## Tubulin polymerization-promoting protein family member 3 (TPPP3), Homo sapiens [Q9BW30] (entries 1 to 221 of 443)

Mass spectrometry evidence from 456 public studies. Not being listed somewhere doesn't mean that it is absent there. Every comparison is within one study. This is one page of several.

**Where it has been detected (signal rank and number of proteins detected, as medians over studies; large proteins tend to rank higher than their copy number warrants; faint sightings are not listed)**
- small airway  rank 15 of 2600 (1 study)
- nasal epithelium ALI culture  rank 24 of 4300 (1 study)
- lung airway cells  rank 16 of 1500 (1 study)
- nasal epithelium ALI culture (Homo sapiens with Severe acute respiratory syndrome coronavirus 2)  rank 37 of 4300 (1 study)
- air-liquid interface bronchial epithelial cultures (Homo sapiens with Rhinovirus C)  rank 26 of 1900 (1 study)
- honeycomb cyst airway  rank 40 of 3500 (1 study)
- differentiated neurons  rank 74 of 3200 (1 study)
- amnion  rank 77 of 2100 (1 study)
- brainstem organoids  rank 100 of 3000 (1 study)
- bronchoalveolar lavage fluid (Homo sapiens with Severe acute respiratory syndrome coronavirus 2)  rank 54 of 720 (1 study)
- bronchoalveolar lavage fluid  rank 92 of 1800 (5 studies, 29 to 850)
- synovial membrane  rank 200 of 7000 (1 study)
- motor cortex  rank 150 of 3000 (1 study)
- epidermis  rank 140 of 2400 (2 studies, 130 to 160)
- upper respiratory tract swabs (Homo sapiens with Severe acute respiratory syndrome coronavirus 2)  rank 110 of 1200 (1 study)
- pancreatic neuroendocrine neoplasm  rank 310 of 7000 (1 study)
- outer foreskin  rank 97 of 600 (1 study)
- chorionic villus  rank 110 of 680 (1 study)
- dorsolateral prefrontal cortex  rank 240 of 2800 (1 study)
- nasopharyngeal swab (Homo sapiens with Severe acute respiratory syndrome coronavirus 2)  rank 45 of 100 (1 study)
- amygdala  rank 220 of 1700 (1 study)
- glomerulus  rank 220 of 1600 (6 studies, 180 to 390)
- bronchial epithelial cells  rank 330 of 3700 (1 study)
- medulla oblongata  rank 300 of 2900 (1 study)
- glomeruli  rank 200 of 1200 (4 studies, 91 to 240)
- frontal cortex  rank 350 of 3500 (6 studies, 170 to 1400)
- anus  rank 300 of 2600 (1 study)
- hippocampus  rank 400 of 4100 (4 studies, 310 to 470)
- spleen  rank 350 of 3200 (1 study)
- white matter  rank 320 of 2600 (5 studies, 160 to 650)
- cartilage chondrocytes  rank 360 of 3100 (1 study)
- inner foreskin  rank 160 of 580 (1 study)
- buccal epithelial cells  rank 140 of 440 (1 study)
- olfactory bulb  rank 360 of 3000 (2 studies, 240 to 490)
- placental villi  rank 380 of 3200 (1 study)
- epithelium overlying fibroblastic foci  rank 350 of 2500 (1 study)
- iPSC-derived dopaminergic neurons  rank 650 of 8800 (1 study)
- dermal interstitial fluid  rank 250 of 1300 (1 study)
- nasal secretions  rank 270 of 1400 (1 study)
- prostate cancer organoids  rank 640 of 7100 (1 study)
- pheochromocytoma cells  rank 460 of 3600 (1 study)
- entorhinal cortex  rank 560 of 4800 (1 study)
- middle temporal gyrus  rank 460 of 3200 (1 study)
- telencephalic organoids  rank 650 of 5900 (1 study)
- stem cell-derived islets  rank 580 of 4700 (1 study)
- glioblastoma tumor  rank 480 of 3100 (1 study)
- lymph node perfusate  rank 330 of 1500 (1 study)
- temporal lobe  rank 530 of 3800 (1 study)
- parietal cortex  rank 530 of 3700 (1 study)
- uterine fluid  rank 440 of 2400 (1 study)
- placenta  rank 400 of 2000 (2 studies, 300 to 500)
- sensorimotor cortex  rank 510 of 3200 (1 study)
- CA1 region of hippocampus  rank 670 of 5300 (1 study)
- sputum  rank 290 of 960 (5 studies, 190 to 830)
- perirhinal cortex  rank 650 of 4900 (1 study)
- stratum corneum  rank 560 of 3500 (1 study)
- nasal mucosa  rank 630 of 4000 (1 study)
- iPSC-derived neuronal cells  rank 890 of 7600 (1 study)
- placental villi (Homo sapiens with Zika virus)  rank 580 of 3200 (1 study)
- lung  rank 660 of 4000 (8 studies, middle half 330 to 1500)
- iPSC-derived astrocytes  rank 810 of 6100 (2 studies, 720 to 910)
- premotor cortex  rank 640 of 3700 (1 study)
- articular chondrocytes  rank 910 of 7200 (1 study)
- iPSC-derived midbrain dopaminergic neurons  rank 890 of 6800 (2 studies, 380 to 1400)
- right atrium  rank 790 of 5200 (2 studies, 630 to 940)
- skin  rank 490 of 2000 (13 studies, middle half 390 to 660)
- substantia nigra  rank 760 of 4800 (3 studies, 370 to 1100)
- dentate gyrus  rank 780 of 4900 (1 study)
- iPSC-derived astrocytes (Homo sapiens with JC polyomavirus)  rank 970 of 7600 (1 study)
- tumor  rank 880 of 6200 (1 study)
- colon submucosa/wall  rank 620 of 3000 (1 study)
- head and neck squamous cell carcinoma tumor  rank 1100 of 9200 (1 study)
- cortical organoids  rank 790 of 4800 (3 studies, 650 to 2300)
- prostate cancer cells  rank 1100 of 9600 (1 study)
- sural nerve  rank 350 of 920 (1 study)
- occipital cortex  rank 720 of 3800 (1 study)
- fibroblastic foci  rank 610 of 2700 (1 study)
- intestine  rank 580 of 2400 (2 studies, 300 to 860)
- left atrium  rank 860 of 5300 (1 study)
- transplanted colon organoids  rank 820 of 4700 (1 study)
- differentiated neural progenitor cells  rank 930 of 5900 (1 study)
- oral squamous cell carcinoma  rank 830 of 4600 (1 study)
- cerebral organoids  rank 970 of 6100 (7 studies, 220 to 2700)
- kidney organoids  rank 770 of 3800 (2 studies, 550 to 990)
- cerebellar cortex  rank 480 of 1500 (1 study)
- cerebral cortex  rank 920 of 5500 (5 studies, 400 to 1800)
- neurons  rank 960 of 5800 (1 study)
- saliva  rank 390 of 900 (3 studies, 370 to 470)
- midbrain organoids  rank 1100 of 6300 (1 study)
- spinal cord  rank 390 of 820 (1 study)
- olfactory mucosa  rank 800 of 3300 (1 study)
- soleus muscle  rank 950 of 4700 (2 studies, 730 to 1200)
- paraganglioma  rank 820 of 3500 (1 study)
- brain  rank 950 of 4500 (4 studies, 540 to 2700)
- aortic valve  rank 880 of 3800 (1 study)
- nucleus pulposus  rank 420 of 830 (1 study)
- melanoma tumor  rank 750 of 2700 (1 study)
- tear fluid  rank 750 of 2700 (6 studies, 530 to 1500)
- brainstem  rank 940 of 4000 (1 study)
- esophagus  rank 790 of 2800 (4 studies, 690 to 1500)
- HT-29 cells  rank 1400 of 8000 (4 studies, 350 to 1600)
- dermis  rank 760 of 2500 (2 studies, 650 to 880)
- pancreatic tumor  rank 1400 of 8200 (2 studies, 1200 to 1600)
- NBL-S cells  rank 1000 of 3900 (1 study)
- trigeminal ganglion  rank 790 of 2300 (1 study)
- iPSC-derived neural cells  rank 1500 of 8300 (1 study)
- outer annulus fibrosus  rank 650 of 1500 (1 study)
- right atrial appendage  rank 1100 of 3900 (1 study)
- saliva (microbial community with Homo sapiens)  rank 570 of 1100 (1 study)
- pancreas  rank 1300 of 6200 (3 studies, 1100 to 3700)
- retinal pigment epithelium  rank 1400 of 7100 (1 study)
- lung alveoli  rank 710 of 1700 (1 study)
- pluripotent stem cell-derived neurons  rank 1100 of 4100 (1 study)
- gastric cancer cell lines  rank 1500 of 7500 (1 study)
- mitral valve  rank 960 of 3000 (1 study)
- neural retina  rank 510 of 810 (1 study)
- inner annulus fibrosus  rank 560 of 970 (1 study)
- subcutaneous adipose tissue  rank 1100 of 3600 (2 studies, 550 to 1700)
- intermediate monocytes  rank 1200 of 4100 (1 study)
- A549 cells (Homo sapiens with Severe acute respiratory syndrome coronavirus 2)  rank 1500 of 6000 (2 studies, 1000 to 1900)
- meninges  rank 1000 of 2800 (2 studies, 330 to 1700)
- thyroid gland  rank 1200 of 4000 (3 studies, 900 to 2000)
- brain organoids (Homo sapiens with Oropouche virus)  rank 1400 of 5200 (1 study)
- retina  rank 1200 of 4100 (2 studies, 1000 to 1400)
- NP/inner annulus fibrosus  rank 610 of 990 (1 study)
- muscle-tendon tissue  rank 1100 of 3000 (1 study)
- double-positive cells  rank 1500 of 5800 (1 study)
- OE19 cells  rank 1100 of 3200 (1 study)
- sonicate fluid  rank 860 of 1900 (2 studies, 480 to 1300)
- cerebrospinal fluid  rank 630 of 1000 (1 study)
- prefrontal cortex  rank 820 of 1600 (3 studies, 190 to 890)
- left atrial appendage  rank 950 of 2200 (1 study)
- visceral adipose tissue  rank 900 of 1900 (2 studies, 570 to 1200)
- ocular surface  rank 820 of 1600 (1 study)
- RD cells (Homo sapiens with Enterovirus A71)  rank 1100 of 2600 (1 study)
- pancreatic islets  rank 1400 of 4700 (3 studies, 550 to 1900)
- tear fluid and conjunctival cells  rank 690 of 1100 (1 study)
- hippocampal graft (Homo sapiens with Mus musculus)  rank 1800 of 7600 (1 study)
- cerebellum  rank 1300 of 3500 (4 studies, 860 to 1600)
- colon mucosa  rank 1300 of 3700 (4 studies, 950 to 2100)
- high-grade glioma  rank 1300 of 3500 (2 studies)
- jejunal mucosa  rank 1800 of 6400 (1 study)
- lung tumor  rank 1700 of 5700 (4 studies, 930 to 2200)
- colon  rank 1500 of 4300 (8 studies, middle half 1200 to 1900)
- SK-N-SH cells (Homo sapiens with Severe acute respiratory syndrome coronavirus 2)  rank 1500 of 4600 (1 study)
- breast  rank 1500 of 4200 (4 studies, 1100 to 2300)
- MO3.13 cells  rank 930 of 1700 (2 studies, 520 to 1300)
- neural progenitor cells  rank 2000 of 7300 (3 studies, 1500 to 3400)
- RD cells  rank 2000 of 7700 (2 studies, 1800 to 2300)
- medulloblastoma  rank 2000 of 7700 (2 studies, 1600 to 2500)
- melanoma  rank 1800 of 6100 (2 studies, 1200 to 2400)
- skeletal muscle  rank 1100 of 2300 (14 studies, middle half 830 to 1300)
- adipose tissue mast cells  rank 1300 of 3000 (1 study)
- SK-N-BE(2)-C cells  rank 1600 of 4700 (1 study)
- diffuse intrinsic pontine glioma cells  rank 1400 of 3300 (1 study)
- leukemic stem/progenitor cells  rank 2100 of 7800 (1 study)
- glioblastoma  rank 1600 of 4300 (4 studies, 47 to 6900)
- teratoma  rank 1400 of 3400 (1 study)
- myocardium  rank 1900 of 6000 (1 study)
- left ventricle  rank 1800 of 5000 (5 studies, 1200 to 2500)
- meningioma  rank 1200 of 2100 (1 study)
- jejunal enteroids  rank 2100 of 6700 (1 study)
- craniopharyngioma  rank 1900 of 5300 (1 study)
- skin mast cells  rank 1400 of 2900 (1 study)
- kidney  rank 1800 of 4500 (3 studies, 1200 to 2700)
- induced neurons  rank 2200 of 6400 (5 studies, 880 to 3600)
- thrombus  rank 1300 of 2300 (1 study)
- kidney cortex  rank 1900 of 4600 (2 studies, 1700 to 2100)
- kidney tubulointerstitium  rank 2300 of 6800 (1 study)
- adrenal gland  rank 2300 of 6900 (2 studies, 1300 to 3400)
- choroid plexus organoids  rank 2200 of 6300 (1 study)
- medulloblastoma tumor  rank 2600 of 8300 (1 study)
- DAOY cells  rank 2400 of 7000 (1 study)
- ileum  rank 1700 of 3500 (1 study)
- enteroids  rank 2300 of 6300 (1 study)
- bile duct  rank 1900 of 4600 (1 study)
- urinary bladder  rank 1900 of 4600 (1 study)
- interventricular septum  rank 2100 of 5400 (1 study)
- intestinal epithelial cell monolayers  rank 2100 of 5500 (1 study)
- PeTa cells  rank 1800 of 3700 (1 study)
- appendix  rank 1300 of 2000 (1 study)
- exocrine pancreas parenchyma  rank 1500 of 2500 (1 study)
- Merkel cell carcinoma xenograft tumor (Homo sapiens with Mus musculus)  rank 3100 of 11000 (1 study)
- myotubes  rank 1800 of 3500 (2 studies, 1300 to 2200)
- embryoid bodies  rank 2900 of 9000 (1 study)
- heart left ventricle  rank 2500 of 6800 (2 studies, 1900 to 3100)
- GSC456 glioblastoma stem cells  rank 2600 of 7000 (1 study)
- monocytes  rank 2000 of 3900 (1 study)
- ovarian tumor  rank 2700 of 7300 (3 studies, 1300 to 3000)
- Ishikawa cells  rank 2300 of 5400 (2 studies)
- RH36 cells  rank 2100 of 4300 (1 study)
- iPSC-derived retinal pigment epithelium  rank 2800 of 7600 (1 study)
- thoracic aorta  rank 2600 of 6800 (1 study)
- patient-derived glioblastoma cells  rank 2100 of 4100 (1 study)
- SW480 and SW620 cells  rank 2000 of 3700 (1 study)
- ovarian carcinoma  rank 2200 of 4400 (1 study)
- esophageal epithelium  rank 1600 of 2500 (1 study)
- Purkinje cells  rank 1900 of 3400 (1 study)
- neural stem cell spheroids  rank 1700 of 2600 (1 study)
- pleura  rank 2500 of 5500 (1 study)
- prostate  rank 1700 of 2500 (1 study)
- tonsil  rank 2000 of 3600 (2 studies, 750 to 3200)
- KURAMOCHI cells  rank 2400 of 5100 (1 study)
- iPSC-derived neurons  rank 2800 of 6900 (5 studies, 1900 to 5200)
- MKL-1 cells (Homo sapiens with Merkel cell polyomavirus)  rank 2100 of 3900 (1 study)
- colorectal tumor  rank 2200 of 4000 (3 studies, 2100 to 2700)
- temporal artery  rank 2200 of 4200 (1 study)
- mobilized peripheral blood CD34+ cells  rank 3100 of 8300 (1 study)
- SH-SY5Y cells  rank 3000 of 7500 (11 studies, middle half 1900 to 3600)
- carotid atherosclerotic plaque  rank 2300 of 4400 (1 study)
- HEL cells  rank 2600 of 5500 (1 study)
- breast tumor  rank 2700 of 5800 (2 studies, 2300 to 3000)
- COR-L24 cells  rank 3300 of 8500 (1 study)
- 22Rv1 cells  rank 2600 of 5400 (2 studies, 1600 to 3600)
- heart  rank 2300 of 4300 (2 studies, 2100 to 2600)
- trophoblast stem cells  rank 2400 of 4400 (1 study)
- endometrium  rank 2400 of 4000 (1 study)
- peripheral blood leukocytes  rank 2400 of 4100 (1 study)
- temporal cortex  rank 2600 of 4800 (2 studies, 2200 to 3100)
- femoral artery  rank 2300 of 3600 (1 study)
- A549 cells (Homo sapiens with Influenza A virus)  rank 3500 of 8600 (3 studies, 2700 to 4900)